**Escherichia coli gsiC, Glutathione transport system permease protein GsiC [P75798]**

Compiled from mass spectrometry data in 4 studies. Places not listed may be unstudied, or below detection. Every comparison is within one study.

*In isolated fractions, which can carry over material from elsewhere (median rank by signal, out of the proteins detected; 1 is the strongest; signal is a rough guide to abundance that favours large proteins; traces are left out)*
• cultured cells, protein aggregates — #580 of 2400 (1 study)

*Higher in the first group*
• Escherichia coli K-12 MG1655 cells grown in Gutnick minimal medium and nitrogen-starved for 24 h; sdsR deletion vs wild type: 1.4-fold (n=3)
• Escherichia coli K-12 MG1655 cells grown in Gutnick minimal medium and nitrogen-starved for 24 h; hfq deletion vs wild type: 1.7-fold (n=3)
• Escherichia coli BW25113 cells grown in Mueller Hinton broth, stationary phase; tolC ybjP double deletion vs wild type, stationary phase: 1.9-fold (n=3)

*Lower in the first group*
• Escherichia coli ATCC 25922 grown to early stationary phase in Mueller-Hinton broth; nitroxoline-resistant mutant M7 vs wild type: 1.6-fold (n=4)